Title: Sus scrofa FKBP7 FKBP prolyl isomerase 7 [F1RZD0]

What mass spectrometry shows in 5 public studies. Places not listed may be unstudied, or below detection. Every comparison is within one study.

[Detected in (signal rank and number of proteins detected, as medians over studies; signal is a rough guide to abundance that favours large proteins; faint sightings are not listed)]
- endometrium — no. 1400 of 5100 (1 study)
- anterior pituitary cells — no. 3000 of 6400 (1 study)
- longissimus dorsi muscle — no. 2800 of 5100 (1 study)
- lung — no. 3300 of 6100 (1 study)
- left atrium — no. 3600 of 5200 (1 study)

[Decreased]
- longissimus dorsi muscle of small-body Lijiang pigs | 6 months vs 0 months old, small-body Lijiang pigs | 2.5-fold (n=3)